**mnmC tRNA 5-methylaminomethyl-2-thiouridine biosynthesis bifunctional protein MnmC in Pseudomonas aeruginosa [Q9HYF0]**

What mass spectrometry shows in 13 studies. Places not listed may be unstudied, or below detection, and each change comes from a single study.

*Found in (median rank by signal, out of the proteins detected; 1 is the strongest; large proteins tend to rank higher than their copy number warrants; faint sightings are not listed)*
* cultured cells (Pseudomonas aeruginosa with Pseudomonas phage WCHPA-P1): rank 780 of 3400 (1 study)
* cultured cells (Pseudomonas aeruginosa with Pseudomonas phage phiKZ): rank 1200 of 3000 (2 studies, 1100 to 1300)
* cultured cells: rank 1400 of 3000 (11 studies, middle half 1200 to 1600)

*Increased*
* nutrient-replete growth vs 48 h nitrogen starvation, in Pseudomonas aeruginosa UCBPP-PA14 cells in MOPS minimal medium: 1.7× (n=4)

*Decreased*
* hydrogen peroxide (2 h) vs untreated 2 h control, in Pseudomonas aeruginosa clinical isolate LESB58 grown in cation-adjusted Mueller-Hinton broth: 1.7× (n=4)